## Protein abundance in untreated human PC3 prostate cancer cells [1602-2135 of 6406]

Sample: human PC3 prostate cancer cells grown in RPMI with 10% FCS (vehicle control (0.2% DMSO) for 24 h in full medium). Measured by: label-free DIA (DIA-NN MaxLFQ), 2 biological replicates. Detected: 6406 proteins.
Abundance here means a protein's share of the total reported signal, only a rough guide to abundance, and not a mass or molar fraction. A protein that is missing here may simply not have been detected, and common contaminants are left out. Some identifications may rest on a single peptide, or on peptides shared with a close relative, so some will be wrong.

| Gene | Abundance (ppm) |
| --- | --- |
| TMEM126A | 81 |
| GNPDA1 | 81 |
| UBFD1 | 81 |
| NDUFS7 | 81 |
| NFYC | 81 |
| CD63 | 81 |
| FOSL1 | 81 |
| HDAC1 | 80 |
| CD2BP2 | 80 |
| PPP1CB | 80 |
| RDX | 80 |
| CYFIP1 | 80 |
| ARF5 | 80 |
| ABI1 | 80 |
| VEZF1 | 80 |
| RRP12 | 80 |
| YBX3 | 80 |
| VAMP3 | 80 |
| ARPC5L | 80 |
| SLC25A1 | 80 |
| TMED2 | 80 |
| PDAP1 | 80 |
| DUSP3 | 80 |
| EXD2 | 80 |
| ASNS | 80 |
| POLR2E | 80 |
| CCDC50 | 80 |
| GMPPA | 79 |
| PEX14 | 79 |
| LSM14B | 79 |
| RRM1 | 79 |
| OSTF1 | 79 |
| CTSC | 79 |
| MOGS | 79 |
| SCARB1 | 79 |
| DKC1 | 79 |
| NAE1 | 79 |
| SNRPGP15/SNRPG | 79 |
| RAP1GDS1 | 79 |
| EPN1 | 78 |
| ALDH18A1 | 78 |
| PGP | 78 |
| MSI2 | 78 |
| AP3S1 | 78 |
| TOLLIP | 78 |
| AGK | 78 |
| POR | 78 |
| LIMD1 | 78 |
| MRPS34 | 78 |
| S100A16 | 77 |
| SNRPF | 77 |
| PCYOX1 | 77 |
| NPM3 | 77 |
| NUCB1 | 77 |
| LCP1 | 77 |
| RPL37 | 77 |
| NCLN | 77 |
| MAN2B1 | 77 |
| PPP2R5E | 77 |
| NHERF2 | 77 |
| TOR1AIP1 | 77 |
| ARL1 | 77 |
| NDUFB3 | 77 |
| UBE2S | 77 |
| KRAS | 77 |
| JUN | 77 |
| AIDA | 76 |
| ARHGAP29 | 76 |
| SSR3 | 76 |
| UBE2E2 | 76 |
| EMC7 | 76 |
| AGPS | 76 |
| GNL3 | 76 |
| UFM1 | 76 |
| M6PR | 76 |
| IPO4 | 76 |
| ERI3 | 76 |
| CNOT3 | 76 |
| HNRNPUL1 | 76 |
| STX4 | 76 |
| STK24 | 75 |
| MRPS31 | 75 |
| CPT1A | 75 |
| RAB21 | 75 |
| DCUN1D5 | 75 |
| CWC15 | 75 |
| LRRC40 | 75 |
| TMED5 | 75 |
| PPM1A | 75 |
| PARVA | 75 |
| USP39 | 74 |
| NDUFAF4 | 74 |
| TIMM23 | 74 |
| TIGAR | 74 |
| FHL1 | 74 |
| WDR82 | 74 |
| UBE2I | 74 |
| NUMB | 74 |
| APOOL | 74 |
| WASL | 74 |
| IGF2BP3 | 74 |
| PATL1 | 74 |
| GOSR2 | 74 |
| CAMSAP2 | 74 |
| JUNB | 74 |
| SLC16A1 | 74 |
| RDH13 | 73 |
| FLOT1 | 73 |
| ABHD11 | 73 |
| C8orf82 | 73 |
| SAR1B | 73 |
| RHOC | 73 |
| SCYL1 | 73 |
| PYGM | 73 |
| GALE | 73 |
| SEC61G | 73 |
| PALLD | 73 |
| ECD | 73 |
| TBC1D5 | 73 |
| USE1 | 73 |
| NUP210 | 73 |
| SRC | 72 |
| LUZP1 | 72 |
| AZGP1 | 72 |
| EIF2B4 | 72 |
| RAB3D | 72 |
| NENF | 72 |
| EMC2 | 72 |
| PLOD3 | 72 |
| NCAPD2 | 72 |
| ZFPL1 | 72 |
| MAD2L1 | 72 |
| FLII | 72 |
| MAPKAPK3 | 71 |
| NDUFC2 | 71 |
| CBX5 | 71 |
| DDX42 | 71 |
| VPS4A | 71 |
| TPM4 | 71 |
| ZC2HC1A | 71 |
| PYCR2 | 71 |
| ASAH1 | 71 |
| NDUFS1 | 71 |
| TNPO2 | 71 |
| PPP1R10 | 71 |
| TNS3 | 71 |
| TRMT1 | 71 |
| UBE2R2 | 71 |
| RAVER1 | 71 |
| DNAJB6 | 71 |
| DNM1 | 71 |
| ME2 | 71 |
| SEC11A | 71 |
| TP53I3 | 70 |
| FAM210A | 70 |
| MAGED2 | 70 |
| SERPINF1 | 70 |
| RDH14 | 70 |
| PRPS1 | 70 |
| GOSR1 | 70 |
| HSF1 | 70 |
| ANLN | 70 |
| PURB | 70 |
| SH3KBP1 | 70 |
| MTREX | 70 |
| STAM2 | 70 |
| TBCA | 70 |
| ZC3H15 | 70 |
| SRPK1 | 69 |
| DDRGK1 | 69 |
| MGLL | 69 |
| CASP8 | 69 |
| SERPINH1 | 69 |
| EIF2B2 | 69 |
| NOSIP | 69 |
| PIP4K2C | 69 |
| ZNF827 | 69 |
| SLC16A3 | 69 |
| COPS7A | 69 |
| UGGT1 | 69 |
| SMARCC2 | 69 |
| DCUN1D1 | 69 |
| ILKAP | 69 |
| KHDRBS3 | 69 |
| P3H1 | 69 |
| DHFR | 69 |
| NDUFB11 | 68 |
| MTR | 68 |
| SERPINE1 | 68 |
| OSGEP | 68 |
| ALDH16A1 | 68 |
| GSTM3 | 68 |
| UFL1 | 68 |
| LARP4B | 68 |
| TMEM214 | 68 |
| CARM1 | 68 |
| HJURP | 68 |
| LRRFIP2 | 68 |
| TMEM109 | 68 |
| PLCG1 | 68 |
| HLTF | 68 |
| TMEM205 | 67 |
| SCRIB | 67 |
| COX5A | 67 |
| PLS1 | 67 |
| STAM | 67 |
| TATDN1 | 67 |
| OTULIN | 67 |
| TCERG1 | 67 |
| UBL5 | 67 |
| PMPCA | 67 |
| STX5 | 67 |
| TMEM33 | 67 |
| UTP18 | 67 |
| SAMHD1 | 67 |
| DES | 66 |
| ARPC1A | 66 |
| FAHD1 | 66 |
| MRPS7 | 66 |
| PIH1D1 | 66 |
| AAAS | 66 |
| HERC4 | 66 |
| MAP3K3 | 66 |
| FN3K | 66 |
| MAPK14 | 66 |
| POLR2B | 66 |
| MYBBP1A | 66 |
| SEPTIN10 | 66 |
| RPRD1A | 66 |
| CYP51A1 | 66 |
| RABGEF1 | 66 |
| TMEM263 | 66 |
| F11R | 66 |
| NUP155 | 66 |
| XPNPEP1 | 66 |
| SMU1 | 65 |
| POFUT2 | 65 |
| DRG1 | 65 |
| DPP9 | 65 |
| NCAPH | 65 |
| REEP6 | 65 |
| MYO1E | 65 |
| MAL2 | 65 |
| LYPLAL1 | 65 |
| SLX9 | 65 |
| CDIPT | 65 |
| CHCHD3 | 65 |
| ABCA2 | 65 |
| PTPN1 | 65 |
| PTP4A1 | 65 |
| CCNY | 65 |
| RNASEH2C | 65 |
| POP1 | 64 |
| PUS1 | 64 |
| BMP8B/BMP8A | 64 |
| MOB4 | 64 |
| CHMP4A | 64 |
| TPP2 | 64 |
| TARS2 | 64 |
| PPHLN1 | 64 |
| UQCR10 | 64 |
| SEC16A | 64 |
| RBM7 | 64 |
| HSPA4L | 64 |
| SPTLC1 | 64 |
| DCTPP1 | 64 |
| PTRHD1 | 64 |
| APP | 64 |
| PPP2R2A | 64 |
| CTNNBL1 | 64 |
| CETN2 | 64 |
| CZIB | 64 |
| OGA | 64 |
| NAA25 | 64 |
| LSS | 64 |
| METAP1 | 64 |
| NKRF | 63 |
| ECPAS | 63 |
| IMPDH1 | 63 |
| ZW10 | 63 |
| SAAL1 | 63 |
| LRRC20 | 63 |
| ISOC1 | 63 |
| SHC1 | 63 |
| IGF2R | 63 |
| ZNF622 | 63 |
| C11orf54 | 63 |
| RBM10 | 63 |
| CPVL | 63 |
| TIMM21 | 63 |
| ACOT9 | 63 |
| ARFGAP3 | 63 |
| ACO1 | 62 |
| LZTFL1 | 62 |
| FAM98A | 62 |
| PRCP | 62 |
| SMNDC1 | 62 |
| BIN1 | 62 |
| NELFA | 62 |
| ABCB5 | 62 |
| OXA1L | 62 |
| UBR5 | 62 |
| L3HYPDH | 62 |
| TRAPPC5 | 62 |
| PPP1R13L | 62 |
| AASDHPPT | 62 |
| RBM22 | 62 |
| THOP1 | 62 |
| RWDD1 | 62 |
| MRPS27 | 61 |
| RAB5C | 61 |
| JUP | 61 |
| PPAT | 61 |
| SSU72 | 61 |
| SNAP29 | 61 |
| NOL7 | 61 |
| TPMT | 61 |
| TRAPPC4 | 61 |
| EIF2B1 | 61 |
| PUS7 | 61 |
| EXOSC10 | 61 |
| CLCC1 | 61 |
| TACO1 | 61 |
| PTGR1 | 61 |
| DAP3 | 61 |
| UBAP2 | 61 |
| SNRPD2 | 61 |
| RCL1 | 60 |
| FAM50B | 60 |
| SMARCE1 | 60 |
| DDX50 | 60 |
| RPS6KA3 | 60 |
| EIF2AK2 | 60 |
| BASP1 | 60 |
| NCBP1 | 60 |
| ARF6 | 60 |
| MOB3A | 60 |
| PPP4R1 | 60 |
| EXOSC6 | 60 |
| TRAFD1 | 60 |
| SPATS2L | 60 |
| DNASE2 | 60 |
| CFAP298 | 60 |
| SKIC8 | 60 |
| FN3KRP | 60 |
| HDHD5 | 60 |
| KRR1 | 60 |
| NUBP1 | 60 |
| YRDC | 60 |
| CYP2U1 | 60 |
| ZNF326 | 60 |
| SRRT | 60 |
| GAA | 59 |
| MRPL16 | 59 |
| QTRT1 | 59 |
| EMC4 | 59 |
| HSPA2 | 59 |
| PTGES2 | 59 |
| THEM6 | 59 |
| MRPS6 | 59 |
| RAB2A | 59 |
| PDCD4 | 59 |
| EDC4 | 59 |
| MUCL1 | 59 |
| CSTF3 | 59 |
| CAP2 | 59 |
| DPM1 | 59 |
| PLAT | 59 |
| ST3GAL1 | 59 |
| ACTN2 | 59 |
| DKK1 | 59 |
| GTPBP4 | 59 |
| RRAS | 59 |
| THOC1 | 59 |
| POFUT1 | 59 |
| FDFT1 | 59 |
| RNF114 | 59 |
| WDR36 | 59 |
| CNOT9 | 58 |
| ARL6IP1 | 58 |
| CLPB | 58 |
| TXNDC9 | 58 |
| ACTR10 | 58 |
| CDC73 | 58 |
| PCYT1A | 58 |
| SNTB2 | 58 |
| PSME4 | 58 |
| NNT | 58 |
| SMARCB1 | 58 |
| UBE2T | 58 |
| BABAM1 | 58 |
| MRPL15 | 58 |
| TBL1XR1 | 58 |
| APLF | 58 |
| PI4K2A | 58 |
| ALDH4A1 | 58 |
| ELAVL2 | 58 |
| MEAK7 | 58 |
| LAMC2 | 58 |
| TOX4 | 58 |
| RPS24 | 58 |
| RAB3GAP2 | 58 |
| SNCAIP | 58 |
| SENP3 | 57 |
| FAU | 57 |
| SIRPA | 57 |
| RETSAT | 57 |
| WDR33 | 57 |
| MRPS28 | 57 |
| GATD1 | 57 |
| PRKRA | 57 |
| RIN1 | 57 |
| PROCR | 57 |
| RCN3 | 57 |
| LTBP1 | 57 |
| NOP2 | 57 |
| BID | 57 |
| RMDN3 | 57 |
| SCPEP1 | 57 |
| MAP2K3 | 57 |
| YLPM1 | 57 |
| ACOT1 | 57 |
| CSK | 57 |
| QRICH1 | 57 |
| KCMF1 | 57 |
| ECE1 | 57 |
| DDX41 | 56 |
| PYCR1 | 56 |
| UQCRQ | 56 |
| STX8 | 56 |
| PICALM | 56 |
| LPXN | 56 |
| IFITM3 | 56 |
| DNAJC11 | 56 |
| NIPSNAP1 | 56 |
| TEX264 | 56 |
| IMP4 | 56 |
| USP7 | 56 |
| ATP5MJ | 56 |
| CD58 | 56 |
| NECAP2 | 56 |
| FAM241B | 56 |
| PKN2 | 56 |
| LMAN2L | 56 |
| RIPK2 | 56 |
| EXOC8 | 56 |
| RAB9A | 56 |
| MRPL13 | 56 |
| CYB5A | 56 |
| PNO1 | 56 |
| WWTR1 | 56 |
| TBL3 | 55 |
| ATP6V0D1 | 55 |
| BET1 | 55 |
| AK6 | 55 |
| MXRA7 | 55 |
| CCDC22 | 55 |
| METTL13 | 55 |
| LEMD2 | 55 |
| DAZAP1 | 55 |
| ACBD3 | 55 |
| WDR74 | 55 |
| UBE2J2 | 55 |
| TCOF1 | 55 |
| LPCAT1 | 55 |
| ARL6IP5 | 55 |
| PIN4 | 55 |
| CRYZL1 | 55 |
| MAPK3 | 55 |
| APIP | 55 |
| STXBP2 | 55 |
| CLUH | 55 |
| EMC10 | 55 |
| GATAD2A | 54 |
| OCIAD2 | 54 |
| EIF3M | 54 |
| RABL3 | 54 |
| PAM16 | 54 |
| UBLCP1 | 54 |
| STAU2 | 54 |
| TRUB1 | 54 |
| GAMT | 54 |
| GEMIN2 | 54 |
| CDK9 | 54 |
| STMN1 | 54 |
| NAGA | 54 |
| PDHX | 54 |
| RAB13 | 54 |
| PDXP | 54 |
| COG1 | 54 |
| EXOSC4 | 54 |
| RNPEP | 54 |
| SRSF1 | 54 |
| CEP85 | 54 |
| MSH2 | 54 |
| NT5DC1 | 54 |
| FAM120A | 54 |
| YTHDF2 | 54 |
| FKBPL | 54 |
| MRPL39 | 54 |
| NCSTN | 54 |
| PYCR3 | 54 |
| NCOA5 | 54 |
| DDX54 | 54 |
| HUWE1 | 54 |
| NUFIP2 | 53 |
| TUSC2 | 53 |
| DDX19A | 53 |
| ACOT8 | 53 |
| SHROOM3 | 53 |
| AHCYL1 | 53 |
| CDK5RAP3 | 53 |
| PACSIN3 | 53 |
| TPX2 | 53 |
| LCMT1 | 53 |
| UBA3 | 53 |
| RFC5 | 53 |
| CD99L2 | 53 |
| CEBPZOS | 53 |
| ZFAND1 | 53 |
| HEBP1 | 53 |
| PDCD6 | 53 |
| ATAD1 | 53 |
| SEC13 | 53 |
| NCAPG | 53 |
| CDC34 | 53 |
| STARD9 | 53 |
| SELENBP1 | 53 |
| BCL7A | 53 |
| EGFR | 53 |
| POLR1A | 53 |
| SCFD1 | 53 |
| CCDC9B | 52 |
| RALB | 52 |